CESA6 (Cellulose synthase A catalytic subunit 6 [UDP-forming]), Arabidopsis thaliana [Q94JQ6]

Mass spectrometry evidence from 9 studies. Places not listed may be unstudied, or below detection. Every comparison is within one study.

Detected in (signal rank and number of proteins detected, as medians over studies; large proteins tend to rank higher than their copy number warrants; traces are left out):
  root — no. 3400 of 6200 (2 studies, 2400 to 4400)
  whole plant — no. 7100 of 10000 (1 study)

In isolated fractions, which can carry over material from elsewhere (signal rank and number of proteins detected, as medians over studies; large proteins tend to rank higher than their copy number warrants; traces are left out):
  root, plasma membrane — no. 700 of 4800 (1 study)

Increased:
  imbibed (48 h) vs after-ripened seeds, monosomal fraction — seeds of Arabidopsis thaliana accession Col-0 — quantified only in Col IM mono (n=3)
  proUBQ10::sfGFP-MfnG (OMY-producing) vs wild type — shoots of 14-day-old Arabidopsis thaliana seedlings grown on MS Gelzan plates — 1.6x (n=3)
  nitrogen starvation vs control with nitrogen — Arabidopsis thaliana Col-0 plants — 2x (n=4)

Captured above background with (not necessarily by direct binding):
  TurboID-YFP-LTI6b pull-down vs untagged rhm1-1 background — streptavidin pull-downs from biotin-treated rhm1-1 mutant seedlings expressing TurboID-YFP-LTI6b vs streptavidin pull-downs from biotin-treated rhm1-1 mutant seedlings without TurboID construct — 22x (n=3)
  TurboID-ROP6 pull-down vs TurboID-YFP alone, both IAA-treated — streptavidin pull-downs from 7-day-old Arabidopsis thaliana seedlings expressing TurboID-Venus-ROP6 vs streptavidin pull-downs from 7-day-old Arabidopsis thaliana seedlings expressing TurboID-YFP — 5.6x (n=3)

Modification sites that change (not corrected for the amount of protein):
  K476 ubiquitination (K-ε-GG) (Q94JQ6): dexamethasone (10 µM, 6 h, VND7 induction) vs mock, in VND7-VP16-GR line — 10-day-old Arabidopsis thaliana seedlings — 3.2x higher (n=4)